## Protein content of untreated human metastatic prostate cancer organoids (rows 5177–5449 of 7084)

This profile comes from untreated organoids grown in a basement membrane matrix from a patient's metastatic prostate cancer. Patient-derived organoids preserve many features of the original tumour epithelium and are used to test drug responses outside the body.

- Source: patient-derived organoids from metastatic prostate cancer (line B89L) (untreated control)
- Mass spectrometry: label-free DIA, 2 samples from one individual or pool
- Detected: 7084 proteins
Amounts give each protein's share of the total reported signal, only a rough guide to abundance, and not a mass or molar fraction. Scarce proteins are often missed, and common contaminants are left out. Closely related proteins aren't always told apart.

5177. SNAP23 Synaptosomal-associated protein 23 [O00161]  9.5 ppm
5178. STIM2 Stromal interaction molecule 2 [Q9P246]  9.5 ppm
5179. AAGAB Alpha- and gamma-adaptin-binding protein p34 [Q6PD74]  9.5 ppm
5180. PCMTD1 Protein-L-isoaspartate O-methyltransferase domain-containing protein 1 [Q96MG8]  9.5 ppm
5181. SIRT6 NAD-dependent protein deacylase sirtuin-6 [Q8N6T7]  9.5 ppm
5182. MIEF1 Mitochondrial dynamics protein MIEF1 [Q9NQG6]  9.5 ppm
5183. HRAS GTPase HRas [P01112]  9.5 ppm
5184. MKRN2 E3 ubiquitin-protein ligase makorin-2 [Q9H000]  9.5 ppm
5185. DNTTIP1 Deoxynucleotidyltransferase terminal-interacting protein 1 [Q9H147]  9.5 ppm
5186. CTU1 Cytoplasmic tRNA 2-thiolation protein 1 [Q7Z7A3]  9.5 ppm
5187. DPH5 Diphthine methyl ester synthase [Q9H2P9]  9.5 ppm
5188. FRY Protein furry homolog [Q5TBA9]  9.5 ppm
5189. ATF2 Cyclic AMP-dependent transcription factor ATF-2 [P15336]  9.5 ppm
5190. AFAP1 Actin filament-associated protein 1 [Q8N556]  9.5 ppm
5191. POLRMT DNA-directed RNA polymerase, mitochondrial [O00411]  9.5 ppm
5192. UCK2 Uridine-cytidine kinase 2 [Q9BZX2]  9.5 ppm
5193. RPAP2 Putative RNA polymerase II subunit B1 CTD phosphatase RPAP2 [Q8IXW5]  9.4 ppm
5194. FITM2 Acyl-coenzyme A diphosphatase FITM2 [Q8N6M3]  9.4 ppm
5195. MTMR3 Phosphatidylinositol-3,5-bisphosphate 3-phosphatase MTMR3 [Q13615]  9.4 ppm
5196. ZNF503 Zinc finger protein 503 [Q96F45]  9.4 ppm
5197. ALKBH4 Alpha-ketoglutarate-dependent dioxygenase alkB homolog 4 [Q9NXW9]  9.4 ppm
5198. DMXL2 DmX-like protein 2 [Q8TDJ6]  9.4 ppm
5199. PBK Lymphokine-activated killer T-cell-originated protein kinase [Q96KB5]  9.4 ppm
5200. PRKD1 Serine/threonine-protein kinase D1 [Q15139]  9.4 ppm
5201. DDX51 ATP-dependent RNA helicase DDX51 [Q8N8A6]  9.4 ppm
5202. NFKBIE NF-kappa-B inhibitor epsilon [O00221]  9.4 ppm
5203. DTX3 Probable E3 ubiquitin-protein ligase DTX3 [Q8N9I9]  9.4 ppm
5204. INTS12 Integrator complex subunit 12 [Q96CB8]  9.4 ppm
5205. BLTP3A Bridge-like lipid transfer protein family member 3A [Q6BDS2]  9.4 ppm
5206. PRPF18 Pre-mRNA-splicing factor 18 [Q99633]  9.4 ppm
5207. DOCK8 Dedicator of cytokinesis protein 8 [Q8NF50]  9.4 ppm
5208. WDR45 WD repeat domain phosphoinositide-interacting protein 4 [Q9Y484]  9.4 ppm
5209. MGP Matrix Gla protein [P08493]  9.4 ppm
5210. PEX7 Peroxisomal targeting signal 2 receptor [O00628]  9.4 ppm
5211. COMMD2 COMM domain-containing protein 2 [Q86X83]  9.4 ppm
5212. SLC35A1 CMP-sialic acid transporter [P78382]  9.4 ppm
5213. ZNF579 Zinc finger protein 579 [Q8NAF0]  9.3 ppm
5214. ATG14 Beclin 1-associated autophagy-related key regulator [Q6ZNE5]  9.3 ppm
5215. NMT2 Glycylpeptide N-tetradecanoyltransferase 2 [O60551]  9.3 ppm
5216. FTH1 Ferritin heavy chain [P02794]  9.3 ppm
5217. NOSTRIN Nostrin [Q8IVI9]  9.3 ppm
5218. CENPF Centromere protein F [P49454]  9.3 ppm
5219. TTC27 Tetratricopeptide repeat protein 27 [Q6P3X3]  9.3 ppm
5220. SELENOM Selenoprotein M [Q8WWX9]  9.3 ppm
5221. KNTC1 Kinetochore-associated protein 1 [P50748]  9.3 ppm
5222. TRMU Mitochondrial tRNA-specific 2-thiouridylase 1 [O75648]  9.3 ppm
5223. NAA20 N-alpha-acetyltransferase 20 [P61599]  9.3 ppm
5224. PLA2G15 Lysosomal phospholipase A and acyltransferase [Q8NCC3]  9.3 ppm
5225. MAP3K5 Mitogen-activated protein kinase kinase kinase 5 [Q99683]  9.3 ppm
5226. KPNA2 Importin subunit alpha-1 [P52292]  9.2 ppm
5227. FBLN1 Fibulin-1 [P23142]  9.2 ppm
5228. PLXNB1 Plexin-B1 [O43157]  9.2 ppm
5229. HSF1 Heat shock factor protein 1 [Q00613]  9.2 ppm
5230. LDLR Low-density lipoprotein receptor [P01130]  9.2 ppm
5231. MBLAC2 Acyl-coenzyme A thioesterase MBLAC2 [Q68D91]  9.2 ppm
5232. ANAPC5 Anaphase-promoting complex subunit 5 [Q9UJX4]  9.2 ppm
5233. SNX15 Sorting nexin-15 [Q9NRS6]  9.2 ppm
5234. RAB17 Ras-related protein Rab-17 [Q9H0T7]  9.2 ppm
5235. MTMR9 Myotubularin-related protein 9 [Q96QG7]  9.2 ppm
5236. SMG8 Nonsense-mediated mRNA decay factor SMG8 [Q8ND04]  9.2 ppm
5237. CEP44 Centrosomal protein of 44 kDa [Q9C0F1]  9.2 ppm
5238. SP110 Sp110 nuclear body protein [Q9HB58]  9.2 ppm
5239. DDX52 Probable ATP-dependent RNA helicase DDX52 [Q9Y2R4]  9.2 ppm
5240. DCAF10 DDB1- and CUL4-associated factor 10 [Q5QP82]  9.2 ppm
5241. PRUNE2 Protein prune homolog 2 [Q8WUY3]  9.2 ppm
5242. CREB1 Cyclic AMP-responsive element-binding protein 1 [P16220]  9.2 ppm
5243. APH1A Gamma-secretase subunit APH-1A [Q96BI3]  9.1 ppm
5244. HABP2 Factor VII-activating protease [Q14520]  9.1 ppm
5245. MRPS33 Small ribosomal subunit protein mS33 [Q9Y291]  9.1 ppm
5246. SPAG7 Sperm-associated antigen 7 [O75391]  9.1 ppm
5247. NGDN Neuroguidin [Q8NEJ9]  9.1 ppm
5248. LGALSL Galectin-related protein [Q3ZCW2]  9.1 ppm
5249. CTDSPL2 CTD small phosphatase-like protein 2 [Q05D32]  9.1 ppm
5250. RAPGEF6 Rap guanine nucleotide exchange factor 6 [Q8TEU7]  9.1 ppm
5251. ITGA3 Integrin alpha-3 [P26006]  9.1 ppm
5252. B4GALT7 Beta-1,4-galactosyltransferase 7 [Q9UBV7]  9.1 ppm
5253. ARK2N Protein ARK2N [Q96B23]  9.1 ppm
5254. EXOSC5 Exosome complex component RRP46 [Q9NQT4]  9.1 ppm
5255. RAB3IP Rab-3A-interacting protein [Q96QF0]  9.1 ppm
5256. DSN1 Kinetochore-associated protein DSN1 homolog [Q9H410]  9.1 ppm
5257. COQ10B Coenzyme Q-binding protein COQ10 homolog B, mitochondrial [Q9H8M1]  9.1 ppm
5258. TMEM39A Transmembrane protein 39A [Q9NV64]  9.1 ppm
5259. ARHGEF11 Rho guanine nucleotide exchange factor 11 [O15085]  9.1 ppm
5260. ZNFX1 NFX1-type zinc finger-containing protein 1 [Q9P2E3]  9.1 ppm
5261. PPIL2 RING-type E3 ubiquitin-protein ligase PPIL2 [Q13356]  9.1 ppm
5262. LRRFIP2 Leucine-rich repeat flightless-interacting protein 2 [Q9Y608]  9.1 ppm
5263. BOLA3 BolA-like protein 3 [Q53S33]  9.1 ppm
5264. TMEM102 Transmembrane protein 102 [Q8N9M5]  9 ppm
5265. PEAK1 Inactive tyrosine-protein kinase PEAK1 [Q9H792]  9 ppm, detected in 1 of 2
5266. MLLT1 Protein ENL [Q03111]  9 ppm
5267. PSMB10 Proteasome subunit beta type-10 [P40306]  9 ppm
5268. OGFOD1 Prolyl 3-hydroxylase OGFOD1 [Q8N543]  9 ppm
5269. LPCAT4 Lysophospholipid acyltransferase LPCAT4 [Q643R3]  9 ppm
5270. UHRF1 E3 ubiquitin-protein ligase UHRF1 [Q96T88]  9 ppm
5271. TLCD3A TLC domain-containing protein 3A [Q8TBR7]  9 ppm
5272. MCTP2 Multiple C2 and transmembrane domain-containing protein 2 [Q6DN12]  9 ppm
5273. RASA2 Ras GTPase-activating protein 2 [Q15283]  9 ppm
5274. USF2 Upstream stimulatory factor 2 [Q15853]  9 ppm
5275. TMEM120B Transmembrane protein 120B [A0PK00]  9 ppm
5276. ITSN2 Intersectin-2 [Q9NZM3]  9 ppm
5277. LACTB Serine beta-lactamase-like protein LACTB, mitochondrial [P83111]  9 ppm
5278. AK6 Adenylate kinase isoenzyme 6 [Q9Y3D8]  9 ppm
5279. KDF1 Keratinocyte differentiation factor 1 [Q8NAX2]  9 ppm
5280. PALM Paralemmin-1 [O75781]  9 ppm, detected in 1 of 2
5281. BRF1 Transcription factor IIIB 90 kDa subunit [Q92994]  9 ppm, detected in 1 of 2
5282. PTP4A1 Protein tyrosine phosphatase type IVA 1 [Q93096]  9 ppm
5283. UHRF2 E3 ubiquitin-protein ligase UHRF2 [Q96PU4]  9 ppm
5284. MSTO1 Protein misato homolog 1 [Q9BUK6]  8.9 ppm
5285. SERGEF Secretion-regulating guanine nucleotide exchange factor [Q9UGK8]  8.9 ppm
5286. SCN1A Sodium channel protein type 1 subunit alpha [P35498]  8.9 ppm, detected in 1 of 2
5287. DICER1 Endoribonuclease Dicer [Q9UPY3]  8.9 ppm
5288. RBM15B Putative RNA-binding protein 15B [Q8NDT2]  8.9 ppm
5289. RMND1 Required for meiotic nuclear division protein 1 homolog [Q9NWS8]  8.9 ppm
5290. RBM19 Probable RNA-binding protein 19 [Q9Y4C8]  8.9 ppm
5291. CIR1 Corepressor interacting with RBPJ 1 [Q86X95]  8.9 ppm
5292. HDAC7 Histone deacetylase 7 [Q8WUI4]  8.9 ppm
5293. SHROOM2 Protein Shroom2 [Q13796]  8.9 ppm
5294. RPP40 Ribonuclease P protein subunit p40 [O75818]  8.9 ppm
5295. WDFY3 WD repeat and FYVE domain-containing protein 3 [Q8IZQ1]  8.9 ppm
5296. MKRN1 E3 ubiquitin-protein ligase makorin-1 [Q9UHC7]  8.9 ppm
5297. SZT2 KICSTOR complex protein SZT2 [Q5T011]  8.9 ppm
5298. NECTIN4 Nectin-4 [Q96NY8]  8.9 ppm
5299. UTP20 Small subunit processome component 20 homolog [O75691]  8.9 ppm
5300. RIMOC1 RAB7A-interacting MON1-CCZ1 complex subunit 1 [A6NDU8]  8.9 ppm
5301. ATP9B Probable phospholipid-transporting ATPase IIB [O43861]  8.9 ppm
5302. DDHD2 Triacylglycerol hydrolase DDHD2 [O94830]  8.9 ppm
5303. TAOK1 Serine/threonine-protein kinase TAO1 [Q7L7X3]  8.8 ppm
5304. TRIO Triple functional domain protein [O75962]  8.8 ppm
5305. PLEKHA5 Pleckstrin homology domain-containing family A member 5 [Q9HAU0]  8.8 ppm
5306. KLHL7 Kelch-like protein 7 [Q8IXQ5]  8.8 ppm
5307. TMCO4 Transmembrane and coiled-coil domain-containing protein 4 [Q5TGY1]  8.8 ppm
5308. SPECC1 Cytospin-B [Q5M775]  8.8 ppm
5309. PRDM2 PR domain zinc finger protein 2 [Q13029]  8.8 ppm
5310. ZNF800 Zinc finger protein 800 [Q2TB10]  8.8 ppm
5311. TMEM268 Transmembrane protein 268 [Q5VZI3]  8.8 ppm
5312. PGS1 CDP-diacylglycerol--glycerol-3-phosphate 3-phosphatidyltransferase, mitochondrial [Q32NB8]  8.8 ppm
5313. NRP1 Neuropilin-1 [O14786]  8.8 ppm
5314. LDHD Probable D-lactate dehydrogenase, mitochondrial [Q86WU2]  8.8 ppm
5315. HPS6 BLOC-2 complex member HPS6 [Q86YV9]  8.8 ppm
5316. TREX1 Three-prime repair exonuclease 1 [Q9NSU2]  8.8 ppm
5317. RSPRY1 RING finger and SPRY domain-containing protein 1 [Q96DX4]  8.8 ppm
5318. MANSC1 MANSC domain-containing protein 1 [Q9H8J5]  8.8 ppm
5319. PYROXD1 Pyridine nucleotide-disulfide oxidoreductase domain-containing protein 1 [Q8WU10]  8.8 ppm
5320. MBOAT2 Membrane-bound glycerophospholipid O-acyltransferase 2 [Q6ZWT7]  8.8 ppm
5321. UPF3B Regulator of nonsense transcripts 3B [Q9BZI7]  8.8 ppm
5322. DEF6 Differentially expressed in FDCP 6 homolog [Q9H4E7]  8.8 ppm
5323. RPS6KA5 Ribosomal protein S6 kinase alpha-5 [O75582]  8.8 ppm
5324. FANCI Fanconi anemia group I protein [Q9NVI1]  8.7 ppm
5325. VPS41 Vacuolar protein sorting-associated protein 41 homolog [P49754]  8.7 ppm
5326. TMEM259 Membralin [Q4ZIN3]  8.7 ppm
5327. SUZ12 Polycomb protein SUZ12 [Q15022]  8.7 ppm
5328. NRBF2 Nuclear receptor-binding factor 2 [Q96F24]  8.7 ppm
5329. C6orf132 Uncharacterized protein C6orf132 [Q5T0Z8]  8.7 ppm
5330. SPPL2B Signal peptide peptidase-like 2B [Q8TCT7]  8.7 ppm
5331. SPAG1 Sperm-associated antigen 1 [Q07617]  8.7 ppm
5332. ROR1 Inactive tyrosine-protein kinase transmembrane receptor ROR1 [Q01973]  8.7 ppm
5333. RSAD2 S-adenosylmethionine-dependent nucleotide dehydratase RSAD2 [Q8WXG1]  8.7 ppm, detected in 1 of 2
5334. ABCA2 ATP-binding cassette sub-family A member 2 [Q9BZC7]  8.7 ppm
5335. USP48 Ubiquitin carboxyl-terminal hydrolase 48 [Q86UV5]  8.7 ppm
5336. SLC35F5 Solute carrier family 35 member F5 [Q8WV83]  8.7 ppm
5337. PITPNC1 Cytoplasmic phosphatidylinositol transfer protein 1 [Q9UKF7]  8.7 ppm
5338. CCDC12 Coiled-coil domain-containing protein 12 [Q8WUD4]  8.7 ppm
5339. RRP7A Ribosomal RNA-processing protein 7 homolog A [Q9Y3A4]  8.7 ppm
5340. ZPR1 Zinc finger protein ZPR1 [O75312]  8.7 ppm
5341. ALDH3B1 Aldehyde dehydrogenase family 3 member B1 [P43353]  8.7 ppm
5342. TACC3 Transforming acidic coiled-coil-containing protein 3 [Q9Y6A5]  8.6 ppm
5343. CLCN7 H(+)/Cl(-) exchange transporter 7 [P51798]  8.6 ppm
5344. PEX11G Peroxisomal membrane protein 11C [Q96HA9]  8.6 ppm
5345. CRADD Death domain-containing protein CRADD [P78560]  8.6 ppm
5346. SIPA1L2 Signal-induced proliferation-associated 1-like protein 2 [Q9P2F8]  8.6 ppm
5347. RCCD1 RCC1 domain-containing protein 1 [A6NED2]  8.6 ppm
5348. CWC22 Pre-mRNA-splicing factor CWC22 homolog [Q9HCG8]  8.6 ppm
5349. MMAB Corrinoid adenosyltransferase MMAB [Q96EY8]  8.6 ppm
5350. ELOA Elongin-A [Q14241]  8.6 ppm
5351. DYRK1A Dual specificity tyrosine-phosphorylation-regulated kinase 1A [Q13627]  8.6 ppm
5352. FA2H Fatty acid 2-hydroxylase [Q7L5A8]  8.6 ppm
5353. AKR1B1 Aldo-keto reductase family 1 member B1 [P15121]  8.6 ppm
5354. MINPP1 Multiple inositol polyphosphate phosphatase 1 [Q9UNW1]  8.6 ppm
5355. HLA-E HLA class I histocompatibility antigen, alpha chain E [P13747]  8.6 ppm
5356. ARHGAP27 Rho GTPase-activating protein 27 [Q6ZUM4]  8.6 ppm
5357. SENP3 Sentrin-specific protease 3 [Q9H4L4]  8.6 ppm
5358. TOE1 Target of EGR1 protein 1 [Q96GM8]  8.6 ppm
5359. TANGO2 Transport and Golgi organization protein 2 homolog [Q6ICL3]  8.6 ppm
5360. SFSWAP Splicing factor, suppressor of white-apricot homolog [Q12872]  8.5 ppm
5361. CAMSAP1 Calmodulin-regulated spectrin-associated protein 1 [Q5T5Y3]  8.5 ppm
5362. INTS10 Integrator complex subunit 10 [Q9NVR2]  8.5 ppm
5363. MAGED1 Melanoma-associated antigen D1 [Q9Y5V3]  8.5 ppm
5364. KIFC1 Kinesin-like protein KIFC1 [Q9BW19]  8.5 ppm
5365. DHX37 Probable ATP-dependent RNA helicase DHX37 [Q8IY37]  8.5 ppm
5366. ZBED1 E3 SUMO-protein ligase ZBED1 [O96006]  8.5 ppm
5367. DIMT1 Dimethyladenosine transferase [Q9UNQ2]  8.5 ppm
5368. DNM3 Dynamin-3 [Q9UQ16]  8.5 ppm
5369. SMC5 Structural maintenance of chromosomes protein 5 [Q8IY18]  8.5 ppm
5370. DYNC2I2 Cytoplasmic dynein 2 intermediate chain 2 [Q96EX3]  8.5 ppm
5371. ATP11B Phospholipid-transporting ATPase IF [Q9Y2G3]  8.5 ppm
5372. GGA3 ADP-ribosylation factor-binding protein GGA3 [Q9NZ52]  8.5 ppm
5373. WWP2 NEDD4-like E3 ubiquitin-protein ligase WWP2 [O00308]  8.5 ppm
5374. KRTCAP3 Keratinocyte-associated protein 3 [Q53RY4]  8.5 ppm
5375. C2orf76 UPF0538 protein C2orf76 [Q3KRA6]  8.5 ppm
5376. CREG1 Protein CREG1 [O75629]  8.5 ppm
5377. NCAPG Condensin complex subunit 3 [Q9BPX3]  8.4 ppm
5378. SOWAHC Ankyrin repeat domain-containing protein SOWAHC [Q53LP3]  8.4 ppm
5379. CUL7 Cullin-7 [Q14999]  8.4 ppm
5380. TBC1D2 TBC1 domain family member 2A [Q9BYX2]  8.4 ppm
5381. FBXW11 F-box/WD repeat-containing protein 11 [Q9UKB1]  8.4 ppm
5382. ARRDC1 Arrestin domain-containing protein 1 [Q8N5I2]  8.4 ppm
5383. TLK1 Serine/threonine-protein kinase tousled-like 1 [Q9UKI8]  8.4 ppm
5384. ENDOG Endonuclease G, mitochondrial [Q14249]  8.4 ppm
5385. VMP1 Vacuole membrane protein 1 [Q96GC9]  8.4 ppm
5386. MCL1 Induced myeloid leukemia cell differentiation protein Mcl-1 [Q07820]  8.4 ppm
5387. PHYH Phytanoyl-CoA dioxygenase, peroxisomal [O14832]  8.4 ppm
5388. NSD3 Histone-lysine N-methyltransferase NSD3 [Q9BZ95]  8.4 ppm
5389. ATG2B Autophagy-related protein 2 homolog B [Q96BY7]  8.4 ppm
5390. WDR62 WD repeat-containing protein 62 [O43379]  8.4 ppm
5391. LENG8 Leukocyte receptor cluster member 8 [Q96PV6]  8.4 ppm
5392. TLE1/TLE4 Transducin-like enhancer protein 1 [Q04724]  8.4 ppm
5393. PIKFYVE 1-phosphatidylinositol 3-phosphate 5-kinase [Q9Y2I7]  8.4 ppm
5394. TPPP Tubulin polymerization-promoting protein [O94811]  8.4 ppm
5395. PSTPIP2 Proline-serine-threonine phosphatase-interacting protein 2 [Q9H939]  8.4 ppm
5396. RSBN1L Lysine-specific demethylase RSBN1L [Q6PCB5]  8.4 ppm
5397. ASF1A Histone chaperone ASF1A [Q9Y294]  8.4 ppm
5398. SLC30A1 Proton-coupled zinc antiporter SLC30A1 [Q9Y6M5]  8.4 ppm
5399. HOOK3 Protein Hook homolog 3 [Q86VS8]  8.3 ppm
5400. TGFB3 Transforming growth factor beta-3 proprotein [P10600]  8.3 ppm
5401. TTC21B Tetratricopeptide repeat protein 21B [Q7Z4L5]  8.3 ppm
5402. PRR36 Proline-rich protein 36 [Q9H6K5]  8.3 ppm
5403. MTSS2 Protein MTSS 2 [Q765P7]  8.3 ppm
5404. FBXO42 F-box only protein 42 [Q6P3S6]  8.3 ppm
5405. RAB20 Ras-related protein Rab-20 [Q9NX57]  8.3 ppm
5406. SNX11 Sorting nexin-11 [Q9Y5W9]  8.3 ppm
5407. CLK3 Dual specificity protein kinase CLK3 [P49761]  8.3 ppm
5408. NVL Nuclear valosin-containing protein-like [O15381]  8.3 ppm
5409. POLI DNA polymerase iota [Q9UNA4]  8.3 ppm
5410. XYLB Xylulose kinase [O75191]  8.3 ppm
5411. ASCC1 Activating signal cointegrator 1 complex subunit 1 [Q8N9N2]  8.3 ppm
5412. TSR2 Pre-rRNA-processing protein TSR2 homolog [Q969E8]  8.3 ppm
5413. MAP3K6 Mitogen-activated protein kinase kinase kinase 6 [O95382]  8.3 ppm
5414. TATDN3 Deoxyribonuclease TATDN3 [Q17R31]  8.2 ppm
5415. SMG9 Nonsense-mediated mRNA decay factor SMG9 [Q9H0W8]  8.2 ppm
5416. TRIM22 E3 ubiquitin-protein ligase TRIM22 [Q8IYM9]  8.2 ppm
5417. TEX2 Testis-expressed protein 2 [Q8IWB9]  8.2 ppm
5418. MYO19 Unconventional myosin-XIX [Q96H55]  8.2 ppm
5419. CHD6 Chromodomain-helicase-DNA-binding protein 6 [Q8TD26]  8.2 ppm
5420. SMARCAL1 SWI/SNF-related matrix-associated actin-dependent regulator of chromatin subfamily A-like protein 1 [Q9NZC9]  8.2 ppm
5421. NCAPD3 Condensin-2 complex subunit D3 [P42695]  8.2 ppm
5422. ZC3H6 Zinc finger CCCH domain-containing protein 6 [P61129]  8.2 ppm
5423. MAP2K5 Dual specificity mitogen-activated protein kinase kinase 5 [Q13163]  8.2 ppm
5424. NPDC1 Neural proliferation differentiation and control protein 1 [Q9NQX5]  8.2 ppm
5425. STX3 Syntaxin-3 [Q13277]  8.2 ppm
5426. MICALL1 MICAL-like protein 1 [Q8N3F8]  8.2 ppm
5427. CDK13 Cyclin-dependent kinase 13 [Q14004]  8.2 ppm
5428. ARHGEF18 Rho guanine nucleotide exchange factor 18 [Q6ZSZ5]  8.2 ppm
5429. SP100 Nuclear autoantigen Sp-100 [P23497]  8.2 ppm
5430. IFT172 Intraflagellar transport protein 172 homolog [Q9UG01]  8.2 ppm
5431. PIGH Phosphatidylinositol N-acetylglucosaminyltransferase subunit H [Q14442]  8.2 ppm
5432. RIOK3 Serine/threonine-protein kinase RIO3 [O14730]  8.2 ppm
5433. BRAP BRCA1-associated protein [Q7Z569]  8.1 ppm
5434. ATAT1 Alpha-tubulin N-acetyltransferase 1 [Q5SQI0]  8.1 ppm
5435. BORCS5 BLOC-1-related complex subunit 5 [Q969J3]  8.1 ppm
5436. Mgu Uroporphyrinogen-III synthase [P10746]  8.1 ppm
5437. NR2F2 COUP transcription factor 2 [P24468]  8.1 ppm
5438. BRD7 Bromodomain-containing protein 7 [Q9NPI1]  8.1 ppm
5439. DAPK3 Death-associated protein kinase 3 [O43293]  8.1 ppm
5440. CYP1B1 Cytochrome P450 1B1 [Q16678]  8.1 ppm
5441. EIF2AK4 eIF-2-alpha kinase GCN2 [Q9P2K8]  8.1 ppm
5442. LGALS8 Galectin-8 [O00214]  8.1 ppm
5443. MOCS2 Molybdopterin synthase catalytic subunit [O96007]  8.1 ppm
5444. KRIT1 Krev interaction trapped protein 1 [O00522]  8.1 ppm
5445. NEMP1 Nuclear envelope integral membrane protein 1 [O14524]  8.1 ppm
5446. CHTF18 Chromosome transmission fidelity protein 18 homolog [Q8WVB6]  8.1 ppm
5447. FOXP1 Forkhead box protein P1 [Q9H334]  8.1 ppm
5448. KCNK1 Potassium channel subfamily K member 1 [O00180]  8.1 ppm
5449. TRMT61B tRNA (adenine(58)-N(1))-methyltransferase, mitochondrial [Q9BVS5]  8.1 ppm